## Rattus norvegicus Ube2a (Ubiquitin-conjugating enzyme E2A)

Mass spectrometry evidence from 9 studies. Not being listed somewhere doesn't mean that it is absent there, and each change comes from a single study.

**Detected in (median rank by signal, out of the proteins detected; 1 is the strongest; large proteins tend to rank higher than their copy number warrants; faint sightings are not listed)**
cardiomyocytes: #2000 of 4000 (1 study)
heart: #2400 of 5400 (2 studies, 1500 to 3200)
thymus: #2200 of 3800 (1 study)
hippocampus: #4000 of 8000 (3 studies, 2600 to 5100)
heart primordium: #4200 of 7200 (1 study)
INS-1E cells: #5200 of 10000 (1 study)
primitive heart tube: #4400 of 7100 (1 study)

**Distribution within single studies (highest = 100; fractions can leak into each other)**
fractions of INS-1E cells: cytoplasm 100, whole 46, membranes 35, nucleus 16

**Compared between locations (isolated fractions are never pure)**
Rattus norvegicus INS-1E cells; nucleus vs total lysate: 3.1-fold lower (n=3)